## PP_4151 Excisionase domain protein in Pseudomonas putida

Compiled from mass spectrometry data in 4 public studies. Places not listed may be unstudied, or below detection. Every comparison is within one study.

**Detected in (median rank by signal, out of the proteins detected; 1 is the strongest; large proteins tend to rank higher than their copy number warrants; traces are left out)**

* cultured cells  rank 1700 of 2600 (3 studies, 760 to 2200)

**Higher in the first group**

* Pseudomonas putida KT2440 strain HGL0638 cultured in M9 glucose medium; isoprenol vs no isoprenol: 2-fold (n=3)
* Pseudomonas putida KT2440 strain HGL0640 cultured in M9 glucose medium; isoprenol vs no isoprenol: 3.2-fold (n=3)

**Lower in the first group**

* Pseudomonas putida KT2440 isoprenol-producing CRISPRi strains; CRISPRi of PP_0813, PP_0815, PP_1317 vs control strain: 2.3-fold (n=3)
* Pseudomonas putida KT2440 cells; 50 uM PQQ vs DMSO, start-phase culture: 1.7-fold (n=4)